## Mus musculus Acsl3 (Fatty acid CoA ligase Acsl3) [Q9CZW4]

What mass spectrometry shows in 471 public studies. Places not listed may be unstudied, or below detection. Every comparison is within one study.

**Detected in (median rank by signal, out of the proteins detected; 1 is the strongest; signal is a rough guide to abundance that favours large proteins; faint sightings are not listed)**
• N9 microglia: rank 500 of 6300 (1 study)
• colon epithelium (Mus musculus with Citrobacter rodentium): rank 550 of 6300 (1 study)
• rectus femoris muscle: rank 370 of 2700 (1 study)
• hepatoma cells: rank 690 of 8600 (1 study)
• NSC-34 cells: rank 690 of 6300 (1 study)
• mixed forebrain culture: rank 540 of 3300 (1 study)
• KP-1 cells: rank 630 of 3600 (1 study)
• forebrain: rank 930 of 7600 (1 study)
• J774A.1 cells: rank 830 of 5900 (1 study)
• proximal colon: rank 860 of 5900 (1 study)
• round spermatids: rank 930 of 6100 (2 studies, 920 to 940)
• colon epithelial cells: rank 820 of 4700 (5 studies, 520 to 1500)
• intestinal epithelial cells: rank 1000 of 7300 (1 study)
• distal colon: rank 940 of 6000 (1 study)
• neural retina: rank 990 of 6200 (2 studies, 890 to 1100)
• KPK cells: rank 760 of 3700 (1 study)
• BMA3.1A7 cells: rank 950 of 5500 (1 study)
• cancer-associated fibroblasts: rank 950 of 5500 (1 study)
• astrocytes: rank 1100 of 6800 (2 studies, 800 to 1300)
• Y1 cells: rank 760 of 3400 (1 study)
• spinal cord neural stem cells: rank 970 of 5400 (1 study)
• spermatogonia: rank 1000 of 5900 (2 studies)
• cortical neurons (Mus musculus with West Nile virus): rank 960 of 4800 (1 study)
• cerebral microvessels: rank 690 of 2300 (1 study)
• quadriceps muscle: rank 930 of 4000 (3 studies, 540 to 1100)
• gastric epithelial cells: rank 980 of 4400 (1 study)
• Neuro-2a cells: rank 1300 of 6900 (3 studies, 1200 to 1800)
• dentate gyrus: rank 1100 of 4700 (1 study)
• retinal progenitor cells: rank 1100 of 4700 (1 study)
• hippocampal neurons: rank 1400 of 8000 (1 study)
• cortical astrocytes: rank 1300 of 6500 (1 study)
• LM3 cells: rank 1200 of 5800 (1 study)
• B16 cells: rank 1200 of 5600 (1 study)
• C2C12 cells: rank 1300 of 6100 (2 studies, 990 to 1500)
• retina: rank 1000 of 3800 (14 studies, middle half 830 to 1200)
• C2C12 myotubes: rank 1000 of 3700 (4 studies, 480 to 2000)
• thalamus: rank 1600 of 8800 (1 study)
• intestinal organoids: rank 1300 of 5300 (2 studies, 900 to 1600)
• suprachiasmatic nucleus: rank 680 of 1500 (1 study)
• Hepa 1-6 cells: rank 1400 of 6100 (2 studies, 1300 to 1600)
• spinal cord stem cell cultures: rank 1300 of 4900 (1 study)
• cortex: rank 1400 of 5400 (2 studies, 870 to 1900)
• corpus callosum: rank 1300 of 5100 (2 studies, 580 to 2100)
• spermatocytes: rank 1600 of 7000 (1 study)
• embryo head: rank 1600 of 7400 (1 study)
• cortical neurons: rank 1300 of 4900 (9 studies, middle half 1300 to 1400)
• LLC cells: rank 1400 of 5500 (1 study)
• Th17 cells: rank 1500 of 6000 (1 study)
• cecum: rank 1300 of 4200 (1 study)
• fibroblasts: rank 1600 of 6400 (2 studies, 1500 to 1700)
• testis: rank 1500 of 5200 (9 studies, middle half 1200 to 2000)
• hippocampal slice culture: rank 870 of 1800 (1 study)
• ML-1 cells: rank 1700 of 7000 (1 study)
• embryo: rank 1600 of 5700 (1 study)
• cortico-hippocampal neurons: rank 1300 of 3800 (1 study)
• brain endothelial cells: rank 1400 of 4300 (5 studies, 510 to 2100)
• forebrain excitatory neurons: rank 1500 of 4700 (1 study)
• nucleus accumbens: rank 1600 of 5400 (1 study)
• MIN6 cells: rank 2000 of 8300 (1 study)
• B16-F10 cells: rank 1900 of 7400 (1 study)
• alveolar type 2 cells: rank 1400 of 3700 (1 study)
• Th2 cells: rank 1900 of 7200 (2 studies, 1300 to 2400)
• IMG microglial cells: rank 2000 of 7700 (2 studies, 1800 to 2200)
• primary myoblasts: rank 1600 of 5000 (2 studies, 660 to 2600)
• MH22a cells: rank 1800 of 6300 (1 study)
• head: rank 1700 of 5800 (1 study)
• CGR8 cells: rank 1800 of 6000 (1 study)
• lymph node fibroblastic reticular cells: rank 1200 of 2800 (1 study)
• neural stem cells: rank 1400 of 3600 (4 studies, 790 to 2000)
• skeletal muscle: rank 1400 of 3500 (12 studies, middle half 940 to 1900)
• brain: rank 1800 of 5600 (37 studies, middle half 1500 to 2200)
• prefrontal cortex: rank 1800 of 5600 (4 studies, 1400 to 2300)
• large intestine: rank 2100 of 7300 (1 study)
• neuroblastoma tumor: rank 2300 of 8200 (2 studies, 1800 to 2700)
• gastruloids: rank 1800 of 5000 (1 study)
• cardiac outflow tract: rank 2000 of 6200 (1 study)
• EpH4 cells: rank 1100 of 1800 (1 study)
• sublingual gland: rank 1600 of 3900 (1 study)
• submandibular gland: rank 1600 of 3900 (1 study)
• pluripotent stem cells: rank 2200 of 7000 (1 study)
• embryonic stem cells: rank 1800 of 5000 (25 studies, middle half 1500 to 2300)
• colon enterocytes: rank 1000 of 1500 (1 study)
• ileum: rank 2100 of 6100 (1 study)
• colon: rank 1700 of 4400 (8 studies, middle half 1700 to 2000)
• anterior presomitic mesoderm: rank 2300 of 7500 (1 study)
• hematopoietic progenitor cells: rank 2200 of 6600 (1 study)
• hypothalamus: rank 2100 of 6300 (5 studies, 1100 to 3200)
• lung fibroblasts: rank 2200 of 7100 (1 study)
• brainstem: rank 1900 of 5000 (2 studies, 1400 to 2300)
• cerebral cortex: rank 1900 of 5000 (13 studies, middle half 1200 to 2200)
• pulmonary artery smooth muscle cells: rank 1300 of 2200 (1 study)
• cortical GFP-negative cells: rank 1900 of 4700 (1 study)
• posterior presomitic mesoderm: rank 2400 of 7400 (1 study)
• cortical thymic epithelial cells: rank 1500 of 2900 (1 study)
• dorsal root ganglion: rank 2500 of 7900 (3 studies, 1500 to 2500)
• pancreatic cancer organoids: rank 2000 of 5100 (1 study)
• E0771 cells: rank 2200 of 6000 (1 study)
• gastrocnemius muscle: rank 1700 of 3800 (4 studies, 1400 to 2100)
• AML12 cells: rank 1800 of 3900 (2 studies, 990 to 2500)
• embryonic fibroblasts: rank 2300 of 6400 (19 studies, middle half 1800 to 2900)
• pancreatic cancer cells: rank 2400 of 7100 (1 study)
• hippocampus: rank 1900 of 4500 (36 studies, middle half 1600 to 2100)
• somites: rank 2500 of 7500 (1 study)
• cerebellum: rank 2100 of 5500 (9 studies, middle half 1700 to 2200)
• macrophages: rank 2200 of 5500 (2 studies, 1900 to 2500)
• striatum: rank 2200 of 5700 (7 studies, 1800 to 2600)
• hepatocytes: rank 2500 of 7100 (2 studies, 2100 to 2900)
• tenocytes: rank 2400 of 6200 (1 study)
• jejunum: rank 2500 of 6700 (2 studies, 1400 to 3500)
• frontal cortex: rank 2200 of 5400 (2 studies, 2000 to 2500)
• NIH-3T3 cells: rank 2200 of 5300 (6 studies, 1600 to 3200)
• RAW264.7 cells: rank 2200 of 5300 (3 studies, 1900 to 3200)
• immortalized bone marrow-derived macrophages: rank 2300 of 5700 (2 studies, 1700 to 3000)
• primary neurons: rank 3000 of 9200 (1 study)
• tail tendon: rank 1500 of 2300 (1 study)
• embryonic cerebral cortex: rank 2500 of 6200 (2 studies, 2000 to 3000)
• bone marrow-derived macrophages: rank 2500 of 6300 (5 studies, 2100 to 3700)
• blood progenitor cells: rank 2900 of 8300 (1 study)
• BV-2 cells: rank 2600 of 6200 (3 studies, 1600 to 3400)
• intestinal crypts: rank 2000 of 3800 (2 studies, 1300 to 2700)
• activated B cells: rank 2900 of 7800 (2 studies, 2600 to 3100)
• CLU177 cells: rank 2100 of 4100 (1 study)
• stomach: rank 2900 of 7700 (3 studies, 2700 to 2900)
• colon (Mus musculus with Citrobacter rodentium): rank 2300 of 4700 (1 study)
• MutuDC cells: rank 2600 of 6400 (1 study)
• lymph node T cells: rank 2800 of 7000 (1 study)
• hippocampal CA pyramidal cell layer: rank 2100 of 3800 (1 study)
• spinal cord: rank 2000 of 3400 (4 studies, 1300 to 2200)
• Hoxb8 progenitor cells: rank 2400 of 4800 (1 study)
• pre-B cells: rank 1900 of 3100 (1 study)
• midbrain: rank 2500 of 5100 (1 study)
• MEF cells: rank 2600 of 5100 (1 study)
• mIMCD-3 cells: rank 2500 of 4700 (1 study)
• olfactory bulb: rank 2600 of 5200 (2 studies, 2400 to 2800)
• activated CD4+ T cells: rank 2500 of 4600 (2 studies, 2400 to 2500)
• sperm: rank 2500 of 4700 (2 studies, 1800 to 3200)
• mini-oocytes: rank 2800 of 6000 (1 study)
• tibialis anterior muscle: rank 1900 of 2800 (1 study)
• ventral tegmental area: rank 2100 of 3200 (1 study)
• subcutaneous white adipose tissue: rank 2800 of 5900 (2 studies, 2200 to 3500)
• B cells: rank 3100 of 7000 (2 studies, 2600 to 3500)
• muscle stem cells: rank 2900 of 5900 (2 studies, 2400 to 3300)
• cultured hippocampal neurons: rank 2500 of 4400 (1 study)
• gonadal white adipocytes: rank 3300 of 7600 (1 study)
• cortical cultures (Mus musculus with Human alphaherpesvirus 1): rank 2400 of 4100 (1 study)
• iKras PDAC cells: rank 2700 of 5100 (1 study)
• brown adipose tissue: rank 3000 of 6100 (3 studies, 1800 to 4900)
• back skin: rank 2300 of 3600 (1 study)
• neocortex: rank 2800 of 5100 (1 study)
• fetal liver HSPCs: rank 2400 of 3800 (1 study)
• T cells: rank 3200 of 6800 (2 studies, 2400 to 4100)
• cytotoxic T cells: rank 3200 of 6700 (4 studies, 2900 to 4200)
• cortical cultures: rank 2600 of 4200 (1 study)
• lung tumor: rank 2800 of 5000 (2 studies, 2800 to 2900)
• tendon: rank 2400 of 3600 (1 study)
• liver: rank 3100 of 5700 (35 studies, middle half 2700 to 3500)
• dentate gyrus granule cell layer: rank 2500 of 3700 (1 study)
• sciatic nerve: rank 3400 of 6700 (4 studies, 1800 to 4400)
• inhibitory forebrain neurons: rank 2500 of 3800 (1 study)
• Ba/F3 cells: rank 3000 of 5300 (2 studies, 2600 to 3400)
• thymus: rank 3700 of 7900 (2 studies, 3400 to 3900)
• GT1-7 cells: rank 2500 of 3700 (1 study)
• diaphragm: rank 3300 of 6100 (1 study)
• small cell lung cancer cells: rank 3200 of 5700 (1 study)
• γδT17 cells: rank 3300 of 6100 (1 study)
• preosteoclasts: rank 3200 of 5600 (1 study)
• kidney: rank 3600 of 6700 (11 studies, middle half 3200 to 3800)
• nucleus pulposus: rank 2800 of 4300 (1 study)
• blastocyst: rank 3100 of 5100 (2 studies, 2800 to 3500)
• gonadal adipose tissue: rank 3500 of 6400 (1 study)
• kidney medullary cells: rank 2900 of 4200 (1 study)
• intestine: rank 3900 of 7800 (2 studies, 3800 to 4000)
• pancreatic islets: rank 4100 of 8500 (2 studies, 3900 to 4300)
• soleus muscle: rank 3200 of 5000 (3 studies, 1100 to 3200)
• CD8+ T cells: rank 3800 of 7000 (8 studies, middle half 3300 to 4100)
• heart: rank 3700 of 6500 (2 studies, 3500 to 3900)
• bone marrow: rank 4000 of 7600 (2 studies, 3700 to 4400)
• calvarial osteoblasts: rank 3300 of 4800 (1 study)
• glomeruli: rank 4700 of 9700 (1 study)
• heart left ventricle: rank 3400 of 5000 (1 study)
• lung adenocarcinoma cells: rank 3500 of 5500 (1 study)
• small intestine: rank 3700 of 6000 (2 studies, 3300 to 4100)
• CD4+ T cells: rank 4100 of 7200 (4 studies, 3400 to 4200)
• splenic red pulp macrophages: rank 3900 of 6400 (1 study)
• podocytes: rank 4300 of 7400 (1 study)
• kidney tubules: rank 3700 of 5600 (1 study)
• ovary: rank 4500 of 7900 (1 study)
• microglia: rank 3900 of 6000 (5 studies, 490 to 5800)
• subcutaneous adipose tissue: rank 4900 of 8700 (1 study)
• thoracic aorta: rank 4700 of 7900 (1 study)
• kidney glomerulus: rank 5000 of 8800 (1 study)
• mast cells: rank 4400 of 6600 (1 study)
• liver sinusoidal endothelial cells: rank 4400 of 6500 (1 study)
• visceral adipose tissue: rank 5200 of 8700 (1 study)
• spleen: rank 5200 of 8300 (5 studies, 1300 to 5800)
• lung: rank 5200 of 7900 (5 studies, 2600 to 5700)
• spinal cord macrophages: rank 5500 of 8400 (1 study)

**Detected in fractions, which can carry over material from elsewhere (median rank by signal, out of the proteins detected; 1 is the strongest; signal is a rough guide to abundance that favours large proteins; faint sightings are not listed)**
• retina, membranes: rank 480 of 4200 (1 study)
• skeletal muscle, integral membranes: rank 290 of 1100 (1 study)
• GT1-7 cells, light organelle pellet: rank 560 of 3500 (1 study)
• brain, membranes: rank 590 of 3900 (3 studies, 480 to 600)
• bone marrow, membranes: rank 900 of 8900 (1 study)
• cerebral cortex, synaptoneurosomes: rank 890 of 8600 (1 study)
• forebrain, integral membranes: rank 420 of 1900 (1 study)
• hippocampus, autophagic vesicles: rank 430 of 1800 (1 study)
• primary myoblasts, cytoplasm: rank 650 of 3800 (1 study)
• gastrocnemius muscle, soluble fraction: rank 800 of 4300 (1 study)
• GT1-7 cells, mitochondria: rank 740 of 3400 (1 study)
• brown adipocytes, mitochondria: rank 780 of 3200 (1 study)
• E0771 LM2 cells, plasma membrane: rank 820 of 3300 (1 study)
• iKras PDAC cells, OOPS organic phase: rank 760 of 2800 (1 study)
• cortical neuron soma, soma: rank 1100 of 5800 (1 study)
• cortical neuron neurites, neurites: rank 1100 of 4500 (1 study)
• C2C12 cells, cytoplasm: rank 1400 of 6900 (1 study)
• hippocampus, synaptosomes: rank 1300 of 4800 (1 study)
• cerebral cortex, synaptosomes: rank 1300 of 4800 (1 study)
• inferior colliculus, synaptosome-enriched P2 fraction: rank 1300 of 4700 (1 study)
• pluripotent stem cells, chromatin: rank 1500 of 5600 (1 study)
• brain microvessels, microvascular fragments: rank 2100 of 9100 (1 study)
• striatum, synaptosomes: rank 2000 of 7800 (1 study)
• embryonic stem cells, chromatin: rank 2300 of 7900 (1 study)

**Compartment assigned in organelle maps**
• endoplasmic reticulum and golgi apparatus: E14TG2a cells
• endoplasmic reticulum: cortical neurons

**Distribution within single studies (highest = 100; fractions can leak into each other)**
• brain 100, kidney 37, liver 37
• BV-2 cells 100, microglia 51, cultured microglia 18
• brain 100, liver 61, kidney 48
• brain 100, skeletal muscle 72, large intestine 69, liver 63, down to lung 25
• dorsal spinal cord 100, dorsal root ganglion 63, sciatic nerve 28, paw skin 17
• fractions of 4T1 cells: blebbisomes 100, large extracellular vesicles 67, 2800 g pellet 65, small extracellular vesicles 18, down to motile vesicles 16

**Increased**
• primary B cells from mouse lymph nodes, activated in culture | LPS + IL-4 stimulation vs naive | 4.9× (n=3)
• CD19+ B cells sorted from lymph nodes of adult C57BL/6 mice | LPS and IL-4 (24 h) vs naive | 1.9× (n=3)
• splenic CD23+ B cells from mice, purified and stimulated in vitro | TLR9 ligand added vs none, in wild-type B cells stimulated with anti-IgM and anti-CD40 | 1.6× (n=4)
• splenic CD23+ B cells from mice, purified and stimulated in vitro | TLR9 ligand added vs none, in Rock1 knockout B cells stimulated with anti-IgM and anti-CD40 | 1.6× (n=4)
• B cells purified from lymph nodes of adult C57BL/6 mice | anti-CD40 + IL-4 (40 h) vs naive | 2.8× (n=3)
• B cells purified from lymph nodes of adult C57BL/6 mice | anti-IgM + anti-CD40 (40 h) vs naive | 1.7× (n=3)
• B cells purified from lymph nodes of adult C57BL/6 mice | anti-IgM + anti-CD40 + IL-4 (40 h) vs naive | 2.5× (n=3)
• B cells purified from lymph nodes of adult C57BL/6 mice | anti-IgM + IL-4 (40 h) vs naive | 2.5× (n=3)
• blastocysts from C57BL/6J female x PWK/PhJ male mice, cultured in vitro from 8-cell embryos vs full-grown oocytes of C57BL/6J female mice | blastocyst vs full-grown oocyte | quantified only in Blastocyst (n=2)
• single pre-implantation mouse embryos | FOXO inhibitor vs none, both with L-carnitine under mTOR inhibitor for 5 days | 2.2× (n=5)
• CD8+ T cells from wild-type mice | CD3/CD28 stimulation for 48 h vs not stimulated, Foxk1 knockout | 3.3× (n=4)
• cerebral cortex of 10-day-old mice | Pex2 knockout vs control | 1.9× (n=5)
• duodenum of adult MCPT5Cre x ST2f/f mast cell ST2 conditional knockout mice | Hpb infection (day 14) vs naive, in mast cell ST2 cKO mice | 2× (n=4)
• 46C mouse embryonic stem cells | 2i + LIF medium vs serum + LIF medium | 1.7× (n=2)
• epiblast-like cells differentiated for 48 h from mouse J1 embryonic stem cells vs naive mouse J1 embryonic stem cells cultured in 2i/LIF | epiblast-like cells (48 h differentiation) vs naive embryonic stem cells, both wild type | 1.7× (n=3)
• mouse embryonic stem cell-derived gastruloids | 72 h vs 0 h | 1.6× (n=3)
• mouse embryonic stem cell-derived gastruloids | 96 h vs 0 h | 1.9× (n=3)
• mitochondria isolated from liver of adult C3H/HeJ mice | DEN-induced tumor vs saline-treated liver | 2.1× (n=8)
• liver of mice | Coasy ASO vs control ASO, both on CDAHFD | 2× (n=6)
• livers of adult female mice after 24 h fasting | hepatocyte Tsc1 knockout with RagA GTP vs wild type | 1.4× (n=4)
• liver of mice | advanced NASH (fibrotic) vs normal | 1.9× (n=8)
• liver of female Lal-/- (lysosomal acid lipase-deficient) mice | lanifibranor (30 mg/kg, 21 days) vs vehicle | 1.9× (n=4)
• cultured primary mouse mast cells | IL-4 and IL-33 vs untreated | 1.7× (n=4)
• mouse embryonic fibroblast (MEF) cells | osmotic stress (sucrose 450 mosm/L, 24 h) vs control medium, both mock transfected | 1.9× (n=5)
• mouse embryonic fibroblast (MEF) cells | osmotic stress (sucrose 450 mosm/L, 24 h) vs control medium, both Bpgm knockdown | 2× (n=5)
• oocytes isolated from mouse ovaries | postnatal day 5 vs day 2 | 2.7× (n=6)
• primary myoblasts isolated from mouse gastrocnemius muscle and expanded in culture | ERK inhibitor (24 h) vs DMSO | 2.7× (n=3)
• splenic B cells from adult C57BL/6J mice | fluvastatin pre-treatment vs none, both LPS + IL-4 in normal medium | 1.5× (n=4)

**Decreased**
• splenic B cells from Cd23-cre mice activated for 24 h on CD40L-expressing feeder cells with IL-4 | Eif4a1 knockout vs wild type | 1.8× (n=3)
• naive CD4 T cells from mouse lymph nodes, FACS sorted and activated for 20 h on plate-bound anti-CD3 and anti-CD28 | Cmtr1 conditional knockout vs control | 1.4× (n=4)
• primary CD4+ T cells from mice transduced with an empty vector | CD3/CD28 activation for 48 h vs non-stimulated, empty vector | 1.5× (n=4)
• CD8 T cells sorted from lymph nodes of P14 TCR-transgenic mice after in vitro peptide stimulation | PD184352 (2 uM) vs no inhibitor, both GP33-stimulated for 24 h | 1.7× (n=3)
• EpCAM+ colonic epithelial cells sorted from distal colon of C57BL/6 mice | wild-type C. rodentium-attached cells (6 dpi) vs uninfected | 1.9× (n=3)
• EpCAM+ colonic epithelial cells sorted from distal colon of C57BL/6 mice | CRM12 C. rodentium-attached cells (6 dpi) vs uninfected | 1.6× (n=3)
• cultured mouse cells with mutant ZNG1 vs cultured mouse cells with wild-type ZNG1 | ZNG1 mutant vs wild type, both with Beng50 | 3.1× (n=4)
• in vitro activated cytotoxic T lymphocytes from mouse, maintained in IL-2 | Usp30 knockout vs wild type, IL-2 maintained | 1.7× (n=4)
• in vitro activated cytotoxic T lymphocytes from mouse, maintained in IL-2 | Usp30 knockout vs wild type, both restimulated with anti-CD3 for 4.5 h | 1.5× (n=4)
• mouse E14Tg2a embryonic stem cells | epiblast-like stem cells (72 h) vs 2iL ground state | 1.6× (n=3)
• mouse E14Tg2a embryonic stem cells | 2iL to serum/LIF for 1 day vs 2iL | 2× (n=3)
• mouse E14Tg2a embryonic stem cells | 2iL to serum/LIF for 3 days vs 2iL | 1.7× (n=3)
• mouse E14Tg2a embryonic stem cells | 2iL to serum/LIF for 7 days vs 2iL | 1.7× (n=3)
• mouse EPP2 pancreatic cancer cells with doxycycline-induced Cas9 | Elp3 knockout vs control, both DMSO | 1.6× (n=5)
• mouse EPP2 pancreatic cancer cells with doxycycline-induced Cas9 | Ctu1 knockout vs control, both with 50 nM rapamycin | 2× (n=5)
• mouse EPP2 pancreatic cancer cells with doxycycline-induced Cas9 | Elp3 knockout vs control, both with 50 nM rapamycin | 1.9× (n=5)
• gastrocnemius muscle of adult male mice | COX10 knockout vs wild type | 2.4× (n=3)
• mouse embryonic stem cell-derived gastruloids | 48 h vs 0 h | 1.5× (n=3)
• intestinal epithelial cells isolated from the colon of mice | wild-type Citrobacter rodentium infection vs uninfected | 1.3× (n=2)
• Slc33a1 knockout KPK mouse lung cancer cells | Slc33a1 knockout with empty vector vs Slc33a1 cDNA add-back | 1.6× (n=3)
• mouse macrophages in culture | Neisseria OMVs (50 µg/mL, 24 h) vs PBS | 1.8× (n=3)
• mouse MH22a hepatoma cells | tirapazamine-resistant subline (kept in 5 µM tirapazamine) vs parental line | 1.8× (n=3)
• mouse NIH-3T3 fibroblasts | valinomycin vs vehicle | quantified only in DMSO control (n=3)
• mouse NIH/3T3 fibroblasts | cycloheximide vs control | 8.7× (n=4)
• sorted male germ cells from mouse testis | round spermatids vs late diplotene spermatocytes | 1.6× (n=3)
• sciatic nerve of C57BL/6J mice | 14-week-old vs 4-week-old females | 2× (n=3)
• murine T cells | hypoxia vs normoxia, wild type | 1.8× (n=4)
• testis of six-week-old male C57 mice | NHWD870 (4 mg/kg, 3 weeks) vs untreated | 1.4× (n=3)

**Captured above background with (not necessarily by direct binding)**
• BiCAP GFP-trap pull-downs of FAM134B1-Venus fragment complexes from C2C12 myotubes | FAM134B1/FAM134B2 complex pull-down vs uninduced control | 2.5× (n=4)

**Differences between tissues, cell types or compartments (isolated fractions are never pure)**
• extracellular vesicles from mouse 4T1 breast cancer cells | MoVes vs large EVs | 4.5× lower (n=3)
• Mus musculus | isolated brain endothelial cells vs full brain tissue | 1.8× higher (n=4)
• Mus musculus synaptic membranes | cerebellum vs hippocampus, males | 1.6× lower (n=4)
• Mus musculus | GFP-positive interneurons vs GFP-negative cells, both sham | 1.8× lower (n=6)
• Mus musculus | dorsal spinal cord vs dorsal root ganglia | 1.6× higher (n=6)
• Mus musculus | kidney vs brain | 2.7× lower (n=2)
• Mus musculus | kidney vs brain | 2.1× lower (n=2)
• Mus musculus | liver vs brain | 2.7× lower (n=2)
• Mus musculus | liver vs brain | 1.6× lower (n=2)
• Mus musculus | epithelial cell-enriched fraction vs whole jejunum tissue | 2.1× higher (n=9)

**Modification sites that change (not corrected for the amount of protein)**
• K96 ubiquitylation (GlyGly on lysine) (Q9CZW4): tibialis anterior muscle of adult C57BL/6 mice electroporated with plasmid | MuRF1 overexpression vs empty vector control | 3.5× lower (n=4)